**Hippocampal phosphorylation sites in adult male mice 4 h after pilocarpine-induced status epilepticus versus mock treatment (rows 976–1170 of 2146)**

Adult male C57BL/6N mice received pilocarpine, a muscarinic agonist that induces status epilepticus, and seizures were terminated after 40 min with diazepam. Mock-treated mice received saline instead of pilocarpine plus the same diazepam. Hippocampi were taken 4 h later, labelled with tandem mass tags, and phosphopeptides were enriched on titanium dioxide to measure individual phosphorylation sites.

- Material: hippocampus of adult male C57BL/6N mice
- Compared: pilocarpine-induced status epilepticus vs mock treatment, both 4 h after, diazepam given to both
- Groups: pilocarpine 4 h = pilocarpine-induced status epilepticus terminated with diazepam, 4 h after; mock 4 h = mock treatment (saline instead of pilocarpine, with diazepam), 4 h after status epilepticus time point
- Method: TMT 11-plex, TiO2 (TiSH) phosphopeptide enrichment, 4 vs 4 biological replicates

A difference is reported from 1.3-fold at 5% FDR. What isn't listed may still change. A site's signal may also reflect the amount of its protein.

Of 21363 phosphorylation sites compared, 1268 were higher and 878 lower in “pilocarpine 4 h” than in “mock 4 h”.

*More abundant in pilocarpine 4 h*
Cytoskeleton-associated protein 4 (Ckap4 S17) [Q8BMK4]: 1.6x, 4/4 agree; Nuclear pore complex protein Nup98-Nup96 (Nup98 T670) [Q6PFD9]: 1.6x, 4/4 agree; AP-3 complex subunit beta-2 (Ap3b2 S752) [Q9JME5]: 1.6x, 4/4 agree; Serine/arginine repetitive matrix protein 2 (Srrm2 S2023) [Q8BTI8]: 1.6x, 4/4 agree; Protein-tyrosine kinase 2-beta (Ptk2b Y579) [Q9QVP9]: 1.6x, 4/4 agree; Heterogeneous nuclear ribonucleoprotein A0 (Hnrnpa0 S282) [Q9CX86]: 1.6x, 4/4 agree; Serine/arginine repetitive matrix protein 2 (Srrm2 S1287) [Q8BTI8]: 1.6x, 4/4 agree; Serine/threonine-protein kinase LMTK1 (Aatk S1277) [Q80YE4]: 1.6x, 4/4 agree; ATP-binding cassette sub-family A member 7 (Abca7 S2125) [Q91V24]: 1.6x, 4/4 agree; LIM and calponin homology domains-containing protein 1 (Limch1 S757) [Q3UH68]: 1.6x, 4/4 agree; Heterogeneous nuclear ribonucleoprotein A3 (Hnrnpa3 S351) [Q8BG05]: 1.6x, 4/4 agree; Microtubule-associated protein 1A (Map1a S1333) [Q9QYR6]: 1.6x, 4/4 agree; TP53-binding protein 1 (Tp53bp1 S1115) [P70399]: 1.6x, 4/4 agree; General transcription factor II-I (Gtf2i S412) [Q9ESZ8]: 1.6x, 4/4 agree; Rho guanine nucleotide exchange factor 26 (Arhgef26 S97) [D3YYY8]: 1.6x, 4/4 agree; Semaphorin-4D (Sema4d S797) [O09126]: 1.6x, 4/4 agree; Serrate RNA effector molecule homolog (Srrt T543) [Q99MR6]: 1.6x, 4/4 agree; Protein IWS1 homolog (Iws1 S261) [Q8C1D8]: 1.6x, 4/4 agree; Small ribosomal subunit protein eS6 (Rps6 T241) [P62754]: 1.6x, 4/4 agree; Cingulin-like protein 1 (Cgnl1 S601) [Q6AW69]: 1.6x, 4/4 agree; Transcription intermediary factor 1-beta (Trim28 S473) [Q62318]: 1.6x, 4/4 agree.
Ryanodine receptor 2 (Ryr2 S1870) [E9Q401]: 1.6x, 4/4 agree; Synaptopodin (Synpo S567) [Q8CC35]: 1.6x, 4/4 agree; Transmembrane protein 115 (Tmem115 S328) [Q9WUH1]: 1.6x, 4/4 agree; Synemin (Synm S1502) [Q70IV5]: 1.6x, 4/4 agree; Putative RNA-binding protein 15B (Rbm15b S559) [Q6PHZ5]: 1.6x, 4/4 agree; GRB2-associated-binding protein 1 (Gab1 S552) [Q9QYY0]: 1.6x, 4/4 agree; Transcription factor 20 (Tcf20 S1819) [Q9EPQ8]: 1.6x, 4/4 agree; Multiple PDZ domain protein (Mpdz S783) [Q8VBX6]: 1.6x, 4/4 agree; cAMP-dependent protein kinase catalytic subunit alpha (Prkaca S15) [P05132]: 1.6x, 4/4 agree; Nitric oxide synthase 3 (Nos3 S632) [P70313]: 1.6x, 4/4 agree; Constitutive coactivator of PPAR-gamma-like protein 1 (FAM120A S382) [Q6A0A9]: 1.6x, 4/4 agree; Probable ATP-dependent RNA helicase DDX46 (Ddx46 S199) [Q569Z5]: 1.6x, 4/4 agree; Oxidation resistance protein 1 (Oxr1 S104) [Q4KMM3]: 1.6x, 4/4 agree; MKL/myocardin-like protein 2 (Mkl2 S66) [Q5DTZ3]: 1.6x, 4/4 agree; HECT-type E3 ubiquitin transferase (Herc1 S2420) [E9PZP8]: 1.6x, 4/4 agree; Ras GTPase-activating protein 3 (Rasa3 S90) [Q60790]: 1.6x, 4/4 agree; Chromobox protein homolog 5 (Cbx5 S110) [Q61686]: 1.6x, 4/4 agree; TBC1 domain family member 4 (Tbc1d4 S276) [Q8BYJ6]: 1.6x, 4/4 agree; Heterogeneous nuclear ribonucleoprotein K (Hnrnpk S420) [P61979]: 1.6x, 4/4 agree; Solute carrier family 12 member 4 (Slc12a4 S37) [Q9JIS8]: 1.6x, 4/4 agree; DNA topoisomerase 2-beta (Top2b Y1545) [Q64511]: 1.6x, 4/4 agree.
Transcription activator BRG1 (Smarca4 S1384) [Q3TKT4]: 1.6x, 4/4 agree; Caprin-1 (Caprin1 S305) [Q60865]: 1.6x, 4/4 agree; Methyl-CpG-binding protein 2 (Mecp2 S360) [Q9Z2D6]: 1.6x, 4/4 agree; Ubiquitin-like modifier-activating enzyme 1 (Uba1 S816) [Q02053]: 1.6x, 4/4 agree; Homer protein homolog 3 (Homer3 T282) [Q99JP6]: 1.6x, 4/4 agree; Microtubule-associated protein 1A (Map1a S117) [Q9QYR6]: 1.6x, 4/4 agree; Oxysterol-binding protein 1 (Osbp S333) [Q3B7Z2]: 1.6x, 4/4 agree; PHD finger protein 14 (Phf14 S273) [Q9D4H9]: 1.6x, 4/4 agree; Brevican core protein (Bcan S546) [Q61361]: 1.6x, 4/4 agree; Plexin-C1 (Plxnc1 S984) [Q9QZC2]: 1.6x, 4/4 agree; Transcription intermediary factor 1-beta (Trim28 S438) [Q62318]: 1.6x, 4/4 agree; Protocadherin-8 (Pcdh8 S926) [Q7TSK3]: 1.6x, 4/4 agree; 182 kDa tankyrase-1-binding protein (Tnks1bp1 S568) [P58871]: 1.6x, 4/4 agree; Rho-associated protein kinase (Rock2 T1054) [P70336]: 1.6x, 4/4 agree; Ras/Rap GTPase-activating protein SynGAP (Syngap1 S1111) [F6SEU4]: 1.6x, 4/4 agree; Microtubule-associated protein 2 (Map2 S608) [P20357]: 1.6x, 4/4 agree; Dystrobrevin alpha (Dtna S666) [Q9D2N4]: 1.6x, 4/4 agree; Exocyst complex component 8 (Exoc8 T144) [Q6PGF7]: 1.6x, 4/4 agree; Rab GTPase-binding effector protein 1 (Rabep1 T340) [O35551]: 1.6x, 4/4 agree; Nuclear migration protein nudC (Nudc S136) [O35685]: 1.6x, 4/4 agree; Inositol 1,4,5-trisphosphate-gated calcium channel ITPR2 (Itpr2 S1160) [Q9Z329]: 1.6x, 4/4 agree.
Hyccin 2 (Hycc2 S294) [Q8C729]: 1.6x, 4/4 agree; Transport and Golgi organization protein 1 homolog (Mia3 S1566) [Q8BI84]: 1.6x, 4/4 agree; Host cell factor 1 (Hcfc1 S598) [Q61191]: 1.6x, 4/4 agree; Zinc finger CCCH domain-containing protein 14 (Zc3h14 S85) [Q8BJ05]: 1.6x, 4/4 agree; Heat shock 70 kDa protein 4L (Hspa4l S579) [P48722]: 1.6x, 4/4 agree; DENN domain-containing protein 2A (Dennd2a S497) [Q8C4S8]: 1.6x, 4/4 agree; N-terminal amino-acid N(alpha)-acetyltransferase NatA (Naa12 S174) [Q9CQX6]: 1.6x, 4/4 agree; Solute carrier family 2, facilitated glucose transporter member 1 (Slc2a1 T478) [P17809]: 1.6x, 4/4 agree; Microfibrillar-associated protein 1B (Mfap1b S94) [C0HKD9]: 1.6x, 4/4 agree; Fibroblast growth factor receptor substrate 2 (Frs2 T227) [Q8C180]: 1.6x, 4/4 agree; Small ribosomal subunit protein uS3 (Rps3 T221) [P62908]: 1.6x, 4/4 agree; Serine/arginine-rich splicing factor 3 (Srsf3 S158) [P84104]: 1.6x, 4/4 agree; Serine/arginine-rich splicing factor 3 (Srsf3 S160) [P84104]: 1.6x, 4/4 agree; Protein unc-80 homolog (Unc80 S166) [Q8BLN6]: 1.6x, 4/4 agree; Trafficking protein particle complex 8 (Trappc8 S971) [A0A286YCX6]: 1.6x, 4/4 agree; Stromal interaction molecule 1 (Stim1 S257) [P70302]: 1.6x, 4/4 agree; SH3 and multiple ankyrin repeat domains protein 3 (Shank3 S366) [Q4ACU6]: 1.6x, 4/4 agree; AHNAK nucleoprotein (Ahnak S217) [E9Q616]: 1.6x, 4/4 agree; Cleavage and polyadenylation specificity factor subunit 6 (Cpsf6 S181) [Q6NVF9]: 1.6x, 4/4 agree; Phosphatidylinositol-3,5-bisphosphate 3-phosphatase MTMR6 (Mtmr6 S585) [Q8VE11]: 1.6x, 4/4 agree; Kinectin (Ktn1 S90) [Q61595]: 1.6x, 4/4 agree.
Serine/arginine repetitive matrix protein 2 (Srrm2 S1646) [Q8BTI8]: 1.6x, 4/4 agree; Dedicator of cytokinesis protein 4 (Dock4 S1713) [P59764]: 1.6x, 4/4 agree; Dual specificity calcium/calmodulin-dependent 3',5'-cyclic nucleotide phosphodiesterase 1B (Pde1b S18) [Q01065]: 1.6x, 4/4 agree; Arginine/serine-rich coiled-coil protein 2 (Rsrc2 S46) [A2RTL5]: 1.6x, 4/4 agree; Pinin (Pnn S700) [O35691]: 1.6x, 4/4 agree; Heat shock protein HSP 90-alpha (Hsp90aa1 S252) [P07901]: 1.6x, 4/4 agree; Microtubule-associated protein 4 (Map4 S475) [P27546]: 1.6x, 4/4 agree; Splicing factor U2AF 35 kDa subunit (U2af1 S61) [Q9D883]: 1.6x, 4/4 agree; Microtubule-associated protein 2 (Map2 S687) [P20357]: 1.6x, 4/4 agree; Histone H2AX (H2ax S140) [P27661]: 1.6x, 4/4 agree; RIKEN cDNA D430041D05 gene (D430041D05Rik T1267) [F6ZGR6]: 1.6x, 4/4 agree; rRNA 2'-O-methyltransferase fibrillarin (Fbl S130) [P35550]: 1.6x, 4/4 agree; Protein phosphatase 1E (Ppm1e S498) [Q80TL0]: 1.6x, 4/4 agree.

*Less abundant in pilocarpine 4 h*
Frizzled-3 (Fzd3 S577) [Q61086]: 1.4x, 4/4 agree; Glutamate receptor 1 (Gria1 S871) [P23818]: 1.4x, 4/4 agree; Protein unc-79 homolog (Unc79 S1230) [Q0KK59]: 1.4x, 4/4 agree; TP53-binding protein 1 (Tp53bp1 S1628) [P70399]: 1.4x, 4/4 agree; Syntaxin-binding protein 5 (Stxbp5 S1059) [Q8K400]: 1.4x, 4/4 agree; Sphingosine 1-phosphate receptor 1 (S1pr1 S351) [O08530]: 1.4x, 4/4 agree; Protein bicaudal D homolog 1 (Bicd1 S593) [Q8BR07]: 1.4x, 4/4 agree; Voltage-dependent calcium channel beta subunit-associated regulatory protein (Cbarp S501) [Q66L44]: 1.4x, 4/4 agree; Brain-enriched guanylate kinase-associated protein (Begain S473) [Q68EF6]: 1.4x, 4/4 agree; Small ribosomal subunit protein uS9m (Mrps9 Y69 and/or T70) [Q9D7N3]: 1.4x, 4/4 agree; Neurobeachin (Nbea S1257) [Q9EPN1]: 1.4x, 4/4 agree; Solute carrier family 12 member 5 (Slc12a5 S955) [Q91V14]: 1.4x, 4/4 agree; Dedicator of cytokinesis protein 1 (Dock1 S1681) [Q8BUR4]: 1.4x, 4/4 agree; Syntaxin-binding protein 5-like (Stxbp5l T1092) [Q5DQR4]: 1.4x, 4/4 agree; Ubiquitin-associated protein 2 (Ubap2 S114) [Q91VX2]: 1.4x, 4/4 agree; Signal-induced proliferation-associated 1-like protein 3 (Sipa1l3 S94) [G3X9J0]: 1.4x, 4/4 agree; Glutamate receptor ionotropic, NMDA 2A (Grin2a S1204) [P35436]: 1.4x, 4/4 agree; Endoplasmic reticulum junction formation protein lunapark (Lnpk S411) [Q7TQ95]: 1.4x, 4/4 agree; Transcriptional-regulating factor 1 (Trerf1 S764) [Q8BXJ2]: 1.4x, 4/4 agree; Protein PRRC2C (Prrc2c S610) [Q3TLH4]: 1.4x, 4/4 agree; Spindlin interactor and repressor of chromatin-binding protein (Spindoc S249) [Q05AH6]: 1.4x, 4/4 agree; CAP-Gly domain-containing linker protein 2 (Clip2 S39) [Q9Z0H8]: 1.4x, 4/4 agree; Arginine/serine-rich coiled-coil protein 2 (Rsrc2 S318) [A2RTL5]: 1.4x, 4/4 agree; Protein PRRC2B (Prrc2b S462) [Q7TPM1]: 1.4x, 4/4 agree.
Spermatogenesis-associated serine-rich protein 2 (Spats2 S472) [Q8K1N4]: 1.4x, 4/4 agree; Protein shisa-6 (Shisa6 S242) [Q3UH99]: 1.4x, 4/4 agree; Connector enhancer of kinase suppressor of ras 2 (Cnksr2 S338) [Q80YA9]: 1.4x, 4/4 agree; DNA-directed RNA polymerase II subunit GRINL1A (Polr2m S268) [Q6P6I6]: 1.4x, 4/4 agree; Netrin receptor UNC5A (Unc5a S445) [Q8K1S4]: 1.4x, 4/4 agree; Glutamate receptor ionotropic, NMDA 2A (Grin2a S936) [P35436]: 1.4x, 4/4 agree; Protein phosphatase inhibitor 2 (Ppp1r2 S131) [Q9DCL8]: 1.4x, 4/4 agree; Gephyrin (Gphn T281) [Q8BUV3]: 1.4x, 4/4 agree; Neurobeachin (Nbea S1249) [Q9EPN1]: 1.4x, 4/4 agree; Nuclear pore complex protein Nup153 (Nup153 S603) [E9Q3G8]: 1.4x, 4/4 agree; Ubiquitin-associated protein 2-like (Ubap2l S629) [Q80X50]: 1.4x, 4/4 agree; A-kinase anchor protein 5 (Akap5 S251) [D3YVF0]: 1.4x, 4/4 agree; Brevican core protein (Bcan S587) [Q61361]: 1.4x, 4/4 agree; Solute carrier family 7 member 14 (Slc7a14 S744) [Q8BXR1]: 1.4x, 4/4 agree; Enhancer of polycomb homolog 2 (Epc2 S60) [Q8C0I4]: 1.4x, 4/4 agree; Guanine nucleotide-binding protein G(z) subunit alpha (Gnaz S25) [O70443]: 1.4x, 4/4 agree; Protein phosphatase 1 regulatory subunit 29 (Elfn2 S472) [Q68FM6]: 1.4x, 4/4 agree; Coiled-coil domain-containing protein 85A (Ccdc85a S376) [Q5SP85]: 1.4x, 4/4 agree; Disks large-associated protein 4 (Dlgap4 S941) [B1AZP2]: 1.4x, 4/4 agree; Synapsin-1 (Syn1 S427) [O88935]: 1.4x, 4/4 agree; SAFB-like transcription modulator (Sltm S887) [Q8CH25]: 1.4x, 4/4 agree; NAC-alpha domain-containing protein 1 (Nacad S1016) [Q5SWP3]: 1.4x, 4/4 agree; Lipid phosphate phosphatase-related protein type 4 (Lppr4 S688) [A0A0G2JGY9]: 1.4x, 4/4 agree; Ubiquitin carboxyl-terminal hydrolase (Usp31 S1103) [E9Q6Y8]: 1.4x, 4/4 agree.
Telomerase RNA component interacting RNase (Trir T135) [Q9D735]: 1.4x, 4/4 agree; Microtubule-associated protein 1A (Map1a S2626) [Q9QYR6]: 1.4x, 4/4 agree; MAP7 domain-containing protein 1 (Map7d1 S503) [A2AJI0]: 1.4x, 4/4 agree; MKI67 FHA domain-interacting nucleolar phosphoprotein (Nifk S270) [Q91VE6]: 1.4x, 4/4 agree; Transcription factor HIVEP2 (Hivep2 S1993) [Q3UHF7]: 1.4x, 4/4 agree; ERC protein 2 (Erc2 S666) [Q6PH08]: 1.4x, 4/4 agree; Zinc finger and BTB domain containing 21 (Zbtb21 S205) [G3X9A3]: 1.4x, 4/4 agree; Integrator complex subunit 12 (Ints12 T133) [Q9D168]: 1.4x, 4/4 agree; General transcription factor IIF subunit 1 (Gtf2f1 S385) [Q3THK3]: 1.4x, 4/4 agree; Microtubule-associated protein 1B (Map1b S1918) [P14873]: 1.4x, 4/4 agree; CDK5 and ABL1 enzyme substrate 2 (Cables2 S206) [Q8K3M5]: 1.4x, 4/4 agree; FTS and Hook-interacting protein (Fam160a2 S808) [F8WHJ1]: 1.4x, 4/4 agree; Oligophrenin-1 (Ophn1 S606) [Q99J31]: 1.4x, 4/4 agree; Cell adhesion molecule DSCAML1 (Dscaml1 S1872) [Q4VA61]: 1.4x, 4/4 agree; Beta-adducin (Add2 S455) [Q9QYB8]: 1.4x, 4/4 agree; Secretogranin-1 (Chgb S129) [P16014]: 1.4x, 4/4 agree; Traf2 and NCK-interacting protein kinase (Tnik S735) [P83510]: 1.4x, 4/4 agree; Putative RNA-binding protein 15B (Rbm15b T234) [Q6PHZ5]: 1.4x, 4/4 agree; Bcl-2-associated transcription factor 1 (Bclaf1 S198) [Q8K019]: 1.4x, 4/4 agree; Microtubule-associated protein 1A (Map1a S2603) [Q9QYR6]: 1.4x, 4/4 agree; Microtubule-associated serine/threonine-protein kinase 4 (Mast4 S2053) [Q811L6]: 1.4x, 4/4 agree; A-type voltage-gated potassium channel KCND2 (Kcnd2 S575) [Q9Z0V2]: 1.4x, 4/4 agree; GRAM domain-containing protein 1B (Gramd1b S28) [Q80TI0]: 1.4x, 4/4 agree; Afadin (Mllt4 S1461) [E9Q9C3]: 1.4x, 4/4 agree.
Germinal-center associated nuclear protein (Mcm3ap S295) [Q9WUU9]: 1.4x, 4/4 agree; Monocarboxylate transporter 2 (Slc16a7 S214) [O70451]: 1.4x, 4/4 agree; Tuberin (Tsc2 S1340) [Q61037]: 1.4x, 4/4 agree; BCL11 transcription factor A (Bcl11a S718) [Q9QYE3]: 1.4x, 4/4 agree; Serine incorporator 5 (Serinc5 S344) [Q8BHJ6]: 1.4x, 4/4 agree; Protein piccolo (Pclo S379) [Q9QYX7]: 1.4x, 4/4 agree; FYN-binding protein 1 (Fyb1 S28) [O35601]: 1.4x, 4/4 agree; Cytoplasmic dynein 1 light intermediate chain 1 (Dync1li1 S405) [Q8R1Q8]: 1.4x, 4/4 agree; Paraneoplastic antigen Ma3 homolog (Pnma3 S405) [Q8JZW8]: 1.4x, 4/4 agree; G protein-regulated inducer of neurite outgrowth 1 (Gprin1 S679) [Q3UNH4]: 1.4x, 4/4 agree; Protocadherin-19 (Pcdh19 S1134) [Q80TF3]: 1.4x, 4/4 agree; Elongation factor 1-delta (Eef1d S133) [P57776]: 1.4x, 4/4 agree; Pleckstrin homology domain-containing family G member 5 (Plekhg5 S234) [Q66T02]: 1.4x, 4/4 agree; Nuclear RNA export factor 1 (Nxf1 S110) [Q99JX7]: 1.4x, 4/4 agree; Glutamate receptor 1 (Gria1 S873) [P23818]: 1.4x, 4/4 agree; Synapsin-3 (Syn3 S494) [Q8JZP2]: 1.4x, 4/4 agree; Disabled homolog 1 (Dab1 S432) [P97318]: 1.4x, 4/4 agree; Clathrin coat assembly protein AP180 (Snap91 T317) [Q61548]: 1.4x, 4/4 agree; Gephyrin (Gphn T266) [Q8BUV3]: 1.4x, 4/4 agree; Protein phosphatase 1 regulatory inhibitor subunit 16B (Ppp1r16b S477) [Q8VHQ3]: 1.4x, 4/4 agree; Ankyrin repeat domain-containing protein 17 (Ankrd17 S1705) [Q99NH0]: 1.4x, 4/4 agree; TBC1 domain family, member 22B (Tbc1d22b S58) [Q80VE5]: 1.4x, 4/4 agree; Huntingtin (Htt T1176) [P42859]: 1.4x, 4/4 agree; Glutamate receptor ionotropic, NMDA 2A (Grin2a S890) [P35436]: 1.4x, 4/4 agree.
Integrator complex subunit 1 (Ints1 T83) [Q6P4S8]: 1.4x, 4/4 agree; Glutamate receptor ionotropic, NMDA 2A (Grin2a S1201) [P35436]: 1.4x, 4/4 agree.